**Mycobacterium tuberculosis Rv1117, Conserved protein**

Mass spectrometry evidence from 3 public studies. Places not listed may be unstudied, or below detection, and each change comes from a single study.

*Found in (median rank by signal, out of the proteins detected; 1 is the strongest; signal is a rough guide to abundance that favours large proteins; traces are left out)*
- cultured cells; #1100 of 2500 (3 studies, 920 to 1500)

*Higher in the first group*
- acid stress pH 4.5 vs pH 6.5 — cell lysate of Mycobacterium tuberculosis clinical isolate S169 cultures — 1.6× (n=3)

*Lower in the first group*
- DETA/NO (20 h) vs untreated — Mycobacterium tuberculosis H37Rv cultured in Middlebrook 7H9 broth — 2.5× (n=3)